== DNA-binding stress protein, putative (PP_1210) in Pseudomonas putida [Q88NJ7] ==

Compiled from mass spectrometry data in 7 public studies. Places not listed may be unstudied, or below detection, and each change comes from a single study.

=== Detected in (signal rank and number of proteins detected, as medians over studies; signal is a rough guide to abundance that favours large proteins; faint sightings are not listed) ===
  cultured cells [rank 220 of 1800 (7 studies, 59 to 270)]

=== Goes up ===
  engineered Pseudomonas putida KT2440 strain 2162 cells | gacA deletion vs parent strain | 1.7× (n=4)
  Pseudomonas putida KT2440 wild-type strain cultures | acetate vs glucose as carbon source | 1.9× (n=3)
  Pseudomonas putida KT2440 wild-type strain cultures | glucose with acetate vs glucose alone | 1.7× (n=3)
  cells of engineered Pseudomonas putida KT2440 strains | evolved strain LSM1 vs parental strain JE3692, both in glucose minimal medium | 2.3× (n=4)

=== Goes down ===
  Pseudomonas putida KT2440 carrying an empty vector | 1 g/L isoprenol vs no isoprenol | 2× (n=4)